## sitA SitA protein in Escherichia coli

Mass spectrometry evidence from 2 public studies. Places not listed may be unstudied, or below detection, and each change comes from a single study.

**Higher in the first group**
uropathogenic Escherichia coli CFT073 cells grown in MOPS glucose minimal medium; fur deletion vs wild type, anaerobic growth: 49× (n=3)
uropathogenic Escherichia coli CFT073 cells grown in MOPS glucose minimal medium; fur ryhB double deletion vs wild type, anaerobic growth: 22× (n=3)
uropathogenic Escherichia coli CFT073 cells grown in MOPS glucose minimal medium; aerobic vs anaerobic growth, wild type: 43× (n=3)
Escherichia coli ATCC 25922 cultures in LB medium; recA deletion vs wild type, both treated with ciprofloxacin: 1.5× (n=6)